== Sus scrofa Mitochondrial fission factor (MFF) ==

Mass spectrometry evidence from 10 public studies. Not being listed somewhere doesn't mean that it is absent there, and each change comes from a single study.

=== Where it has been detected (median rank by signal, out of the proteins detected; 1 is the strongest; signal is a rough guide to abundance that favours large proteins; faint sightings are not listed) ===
anterior pituitary cells: no. 2700 of 6400 (1 study)
proximal colon: no. 2100 of 3500 (1 study)
longissimus dorsi muscle: no. 2600 of 5100 (1 study)
heart left ventricle: no. 2300 of 3500 (1 study)
caudate nucleus: no. 2800 of 5100 (1 study)
cerebral cortex: no. 2700 of 4600 (1 study)
lung: no. 3400 of 6100 (1 study)
pancreatic ductal organoids: no. 4300 of 8300 (1 study)
pancreas: no. 4100 of 6500 (2 studies, 4000 to 4200)
liver: no. 3900 of 5600 (1 study)

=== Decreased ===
6 months vs 0 months old, large-body Lijiang pigs — longissimus dorsi muscle of large-body Lijiang pigs — 2× (n=3)
6 months vs 0 months old, small-body Lijiang pigs — longissimus dorsi muscle of small-body Lijiang pigs — 2.6× (n=3)